# Proximity partners of PU.1 lacking its acidic domain in human CTV-1 cells (BioID)

PU.1 is an ETS-family transcription factor that directs blood cell differentiation. Its N-terminal acidic domain is a transcriptional activation region. Here, a PU.1 deletion mutant without this domain was fused to the promiscuous biotin ligase BirA* and expressed from transfected mRNA in CTV-1, a human leukemia line that lacks endogenous PU.1. Biotinylated neighbours were captured on streptavidin and compared with pull-downs from a nuclear-targeted biotin ligase alone.

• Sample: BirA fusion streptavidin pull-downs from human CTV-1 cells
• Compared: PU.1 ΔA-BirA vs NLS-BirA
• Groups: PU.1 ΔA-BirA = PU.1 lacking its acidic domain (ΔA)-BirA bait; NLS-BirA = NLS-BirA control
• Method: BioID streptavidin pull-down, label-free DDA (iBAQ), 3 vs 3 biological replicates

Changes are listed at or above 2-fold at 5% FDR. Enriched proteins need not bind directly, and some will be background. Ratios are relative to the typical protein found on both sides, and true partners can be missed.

Of 2159 proteins tested, 2 were enriched.

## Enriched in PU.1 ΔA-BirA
Transcription factor PU.1 (SPI1) [P17947]: 1100x, q=0.0007; Friend leukemia integration 1 transcription factor (FLI1) [Q01543]: 4.5x, q=0.02.

Apart from the PU.1 bait itself, the ETS factor FLI1 is the one protein that passed the enrichment test, and no SWI/SNF remodeler subunits passed it, which fits the acidic domain being needed to bring these complexes near PU.1.